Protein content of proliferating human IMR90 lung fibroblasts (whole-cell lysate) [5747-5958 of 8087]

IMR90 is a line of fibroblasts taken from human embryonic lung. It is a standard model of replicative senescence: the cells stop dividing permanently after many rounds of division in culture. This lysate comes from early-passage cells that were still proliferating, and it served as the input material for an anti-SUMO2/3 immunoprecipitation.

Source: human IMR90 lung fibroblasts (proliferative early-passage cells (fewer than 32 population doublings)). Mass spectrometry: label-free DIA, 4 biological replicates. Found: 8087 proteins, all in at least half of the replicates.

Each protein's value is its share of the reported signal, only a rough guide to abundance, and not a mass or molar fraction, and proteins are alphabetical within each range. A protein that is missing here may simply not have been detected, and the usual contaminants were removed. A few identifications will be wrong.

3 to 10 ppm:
• AASS (Alpha-aminoadipic semialdehyde synthase, mitochondrial)
• ADGRA2 (Adhesion G protein-coupled receptor A2)
• AKTIP (AKT-interacting protein)
• ALKBH3 (Alpha-ketoglutarate-dependent dioxygenase alkB homolog 3)
• ANKRD27 (Ankyrin repeat domain-containing protein 27)
• ANKS1A (Ankyrin repeat and SAM domain-containing protein 1A)
• ANTKMT (Adenine nucleotide translocase lysine N-methyltransferase)
• AP4S1 (AP-4 complex subunit sigma-1)
• AP5S1 (AP-5 complex subunit sigma-1)
• AP5Z1 (AP-5 complex subunit zeta-1)
• ARFRP1 (ADP-ribosylation factor-related protein 1)
• ARHGAP31 (Rho GTPase-activating protein 31)
• ARL15 (ADP-ribosylation factor-like protein 15)
• ATF6 (Cyclic AMP-dependent transcription factor ATF-6 alpha)
• BAD (Bcl2-associated agonist of cell death)
• BET1L (BET1-like protein)
• BORCS5 (BLOC-1-related complex subunit 5)
• BRAP (BRCA1-associated protein)
• BRMS1 (Breast cancer metastasis-suppressor 1)
• CALB2 (Calretinin)
• CBLB (E3 ubiquitin-protein ligase CBL-B)
• CCDC90B (Coiled-coil domain-containing protein 90B, mitochondrial)
• CCNL2 (Cyclin-L2)
• CDC42EP2 (Cdc42 effector protein 2)
• CDIN1 (CDAN1-interacting nuclease 1)
• CEMIP (Cell migration-inducing and hyaluronan-binding protein)
• CHPF (Chondroitin sulfate synthase 2)
• CNST (Consortin)
• COQ9 (Ubiquinone biosynthesis protein COQ9, mitochondrial)
• CPQ (Carboxypeptidase Q)
• CREB3L1 (Cyclic AMP-responsive element-binding protein 3-like protein 1)
• CRTC2 (CREB-regulated transcription coactivator 2)
• CTDSP1 (Carboxy-terminal domain RNA polymerase II polypeptide A small phosphatase 1)
• CTNS (Cystinosin)
• CYGB (Cytoglobin)
• D2HGDH (D-2-hydroxyglutarate dehydrogenase, mitochondrial)
• DCC (Netrin receptor DCC)
• DCP1B (mRNA-decapping enzyme 1B)
• DENND4B (DENN domain-containing protein 4B)
• DGKZ (Diacylglycerol kinase zeta)
• DNAJC19 (Mitochondrial import inner membrane translocase subunit TIM14)
• DOCK6 (Dedicator of cytokinesis protein 6)
• DPY19L3 (Protein C-mannosyl-transferase DPY19L3)
• DSG2 (Desmoglein-2)
• EFS (Embryonal Fyn-associated substrate)
• ETS1 (Protein C-ets-1)
• F2R (Proteinase-activated receptor 1)
• FBLN1 (Fibulin-1)
• FBXO21 (F-box only protein 21)
• FBXW11 (F-box/WD repeat-containing protein 11)
• FCF1 (rRNA-processing protein FCF1 homolog)
• FEZ2 (Fasciculation and elongation protein zeta-2)
• FITM2 (Acyl-coenzyme A diphosphatase FITM2)
• FLVCR1 (Choline/ethanolamine transporter FLVCR1)
• FMC1 (Protein FMC1 homolog)
• FMN2 (Formin-2)
• FN3K (Fructosamine-3-kinase)
• FUT11 (GDP-fucose protein O-fucosyltransferase 4)
• FZD1 (Frizzled-1)
• GALNT3 (Polypeptide N-acetylgalactosaminyltransferase 3)
• GCFC2 (Intron Large complex component GCFC2)
• GDE1 (Glycerophosphodiester phosphodiesterase 1)
• GEM (GTP-binding protein GEM)
• GET1 (Guided entry of tail-anchored proteins factor 1)
• GID4 (Glucose-induced degradation protein 4 homolog)
• GLI2 (Zinc finger protein GLI2)
• GLT8D2 (Glycosyltransferase 8 domain-containing protein 2)
• GNPTG (N-acetylglucosamine-1-phosphotransferase subunit gamma)
• HELZ (Probable helicase with zinc finger domain)
• HFE (Hereditary hemochromatosis protein)
• HMG20A (High mobility group protein 20A)
• IFIT3 (Interferon-induced protein with tetratricopeptide repeats 3)
• INPP4A (Inositol polyphosphate-4-phosphatase type I A)
• INTS8 (Integrator complex subunit 8)
• KATNA1 (Katanin p60 ATPase-containing subunit A1)
• KCTD12 (BTB/POZ domain-containing protein KCTD12)
• KCTD20 (BTB/POZ domain-containing protein KCTD20)
• KIAA0319L (Dyslexia-associated protein KIAA0319-like protein)
• KLHDC2 (Kelch domain-containing protein 2)
• KLHDC4 (Kelch domain-containing protein 4)
• KNL1 (Outer kinetochore KNL1 complex subunit KNL1)
• KNSTRN (Small kinetochore-associated protein)
• L3MBTL3 (Lethal(3)malignant brain tumor-like protein 3)
• LIN54 (Protein lin-54 homolog)
• LMCD1 (LIM and cysteine-rich domains protein 1)
• LRCH1 (Leucine-rich repeat and calponin homology domain-containing protein 1)
• LRP5 (Low-density lipoprotein receptor-related protein 5)
• MACO1 (Macoilin)
• MALSU1 (Mitochondrial assembly of ribosomal large subunit protein 1)
• MALT1 (Mucosa-associated lymphoid tissue lymphoma translocation protein 1)
• MANBAL (Protein MANBAL)
• MAU2 (MAU2 chromatid cohesion factor homolog)
• MCEE (Methylmalonyl-CoA epimerase, mitochondrial)
• MCOLN1 (Mucolipin-1)
• MCUR1 (Mitochondrial calcium uniporter regulator 1)
• MED13L (Mediator of RNA polymerase II transcription subunit 13-like)
• MED8 (Mediator of RNA polymerase II transcription subunit 8)
• MEIS1 (Homeobox protein Meis1)
• METTL15 (12S rRNA N(4)-cytidine methyltransferase METTL15)
• METTL2B (tRNA N(3)-cytidine methyltransferase METTL2B)
• MICA (MHC class I polypeptide-related sequence A)
• MKNK1 (MAP kinase-interacting serine/threonine-protein kinase 1)
• MLLT10 (Protein AF-10)
• MRPS14 (Small ribosomal subunit protein uS14m)
• MTHFS (5-formyltetrahydrofolate cyclo-ligase)
• MTO1 (5-taurinomethyluridine-[tRNA] synthase subunit MTO1, mitochondrial)
• MYO9A (Unconventional myosin-IXa)
• NCKAP5L (Nck-associated protein 5-like)
• NCOA3 (Nuclear receptor coactivator 3)
• NDUFAF7 (Protein arginine methyltransferase NDUFAF7, mitochondrial)
• NFKBIA (NF-kappa-B inhibitor alpha)
• NFXL1 (NF-X1-type zinc finger protein NFXL1)
• NOTCH3 (Neurogenic locus notch homolog protein 3)
• NPEPL1 (Probable aminopeptidase NPEPL1)
• NSMAF (Protein FAN)
• OAF (Out at first protein homolog)
• OGN (Mimecan)
• ORC6 (Origin recognition complex subunit 6)
• OSBPL2 (Oxysterol-binding protein-related protein 2)
• PAAT (ATPase PAAT)
• PACC1 (Proton-activated chloride channel)
• PARD6G (Partitioning defective 6 homolog gamma)
• PCGF2 (Polycomb group RING finger protein 2)
• PEX13 (Peroxisomal membrane protein PEX13)
• PHF21A (PHD finger protein 21A)
• PHKA1 (Phosphorylase b kinase regulatory subunit alpha, skeletal muscle isoform)
• PHKG2 (Phosphorylase b kinase gamma catalytic chain, liver/testis isoform)
• PI4K2B (Phosphatidylinositol 4-kinase type 2-beta)
• PITPNM1 (Membrane-associated phosphatidylinositol transfer protein 1)
• PKP4 (Plakophilin-4)
• PLPP6 (Polyisoprenoid diphosphate/phosphate phosphohydrolase PLPP6)
• POLR2D (DNA-directed RNA polymerase II subunit RPB4)
• POLR2I (DNA-directed RNA polymerase II subunit RPB9)
• POP4 (Ribonuclease P protein subunit p29)
• PPP1R3D (Protein phosphatase 1 regulatory subunit 3D)
• PPP3CC (Serine/threonine-protein phosphatase 2B catalytic subunit gamma isoform)
• PRICKLE2 (Prickle-like protein 2)
• PRKAB2 (5'-AMP-activated protein kinase subunit beta-2)
• PRKAG2 (5'-AMP-activated protein kinase subunit gamma-2)
• PRKD2 (Serine/threonine-protein kinase D2)
• PRSS12 (Neurotrypsin)
• PRXL2B (Prostamide/prostaglandin F synthase)
• PTPRM (Receptor-type tyrosine-protein phosphatase mu)
• PUS7L (Pseudouridylate synthase PUS7L)
• PXMP4 (Peroxisomal membrane protein 4)
• RAB11FIP2 (Rab11 family-interacting protein 2)
• RIC1 (Guanine nucleotide exchange factor subunit RIC1)
• RIC8B (Chaperone Ric-8B)
• RIOK3 (Serine/threonine-protein kinase RIO3)
• RNF126 (E3 ubiquitin-protein ligase RNF126)
• RSBN1L (Lysine-specific demethylase RSBN1L)
• RTKN (Rhotekin)
• RTTN (Rotatin)
• S1PR3 (Sphingosine 1-phosphate receptor 3)
• SCAP (Sterol regulatory element-binding protein cleavage-activating protein)
• SELENOM (Selenoprotein M)
• SELENON (Selenoprotein N)
• SEMA3C (Semaphorin-3C)
• SENP1 (Sentrin-specific protease 1)
• SERPINB7 (Serpin B7)
• SGSM3 (Small G protein signaling modulator 3)
• SIK3 (Serine/threonine-protein kinase SIK3)
• SIPA1L1 (Signal-induced proliferation-associated 1-like protein 1)
• SLC25A33 (Solute carrier family 25 member 33)
• SLC35C1 (GDP-fucose transporter 1)
• SLC36A1 (Proton-coupled amino acid transporter 1)
• SLC5A6 (Sodium-dependent multivitamin transporter)
• SLC66A2 (Solute carrier family 66 member 2)
• SLMAP (Sarcolemmal membrane-associated protein)
• SMC6 (Structural maintenance of chromosomes protein 6)
• SMG7 (Nonsense-mediated mRNA decay factor)
• SNIP1 (Smad nuclear-interacting protein 1)
• SNX33 (Sorting nexin-33)
• SNX7 (Sorting nexin-7)
• SOCS6 (Suppressor of cytokine signaling 6)
• SP140L (Nuclear body protein SP140-like protein)
• SPATA20 (Spermatogenesis-associated protein 20)
• SPG7 (Mitochondrial inner membrane m-AAA protease component paraplegin)
• SPIRE1 (Protein spire homolog 1)
• ST7 (Suppression of tumorigenicity 7)
• STRADA (STE20-related kinase adapter protein alpha)
• TDRD3 (Tudor domain-containing protein 3)
• TECPR2 (Tectonin beta-propeller repeat-containing protein 2)
• TIMM9 (Mitochondrial import inner membrane translocase subunit Tim9)
• TMEM120A (Transmembrane protein 120A)
• TMEM19 (Transmembrane protein 19)
• TMLHE (Trimethyllysine dioxygenase, mitochondrial)
• TOMM5 (Mitochondrial import receptor subunit TOM5 homolog)
• TOR3A (Torsin-3A)
• TRAPPC2/TRAPPC2B (Trafficking protein particle complex subunit 2)
• TRPT1 (tRNA 2'-phosphotransferase 1)
• TSPAN10 (Tetraspanin-10)
• TTC21A (Tetratricopeptide repeat protein 21A)
• TTC7B (Tetratricopeptide repeat protein 7B)
• TYW5 (tRNA wybutosine-synthesizing protein 5)
• UBAC2 (Ubiquitin-associated domain-containing protein 2)
• UBE2J2 (Ubiquitin-conjugating enzyme E2 J2)
• UBE2Q2 (Ubiquitin-conjugating enzyme E2 Q2)
• UST (Uronyl 2-sulfotransferase)
• VCAN (Versican core protein)
• WDR47 (WD repeat-containing protein 47)
• WDR62 (WD repeat-containing protein 62)
• WWP2 (NEDD4-like E3 ubiquitin-protein ligase WWP2)
• ZBTB4 (Zinc finger and BTB domain-containing protein 4)
• ZCCHC8 (Zinc finger CCHC domain-containing protein 8)
• ZDHHC8 (Palmitoyltransferase ZDHHC8)
• ZFHX4 (Zinc finger homeobox protein 4)
• ZMIZ2 (Zinc finger MIZ domain-containing protein 2)
• ZNF292 (Zinc finger protein 292)
• ZNF384 (Zinc finger protein 384)
• ZNHIT2 (Zinc finger HIT domain-containing protein 2)
• ZWINT (Outer kinetochore KNL1 complex subunit ZWINT)